IDH2 (Isocitrate dehydrogenase) in Cavia porcellus [H0VCH1]

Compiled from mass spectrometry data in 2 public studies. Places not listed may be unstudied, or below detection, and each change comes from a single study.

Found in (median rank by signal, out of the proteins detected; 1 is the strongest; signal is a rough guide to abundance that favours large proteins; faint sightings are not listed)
cochlea | rank 150 of 1300 (1 study)
choroid | rank 490 of 6700 (1 study)
sclera | rank 600 of 6100 (1 study)
retina | rank 1000 of 6600 (1 study)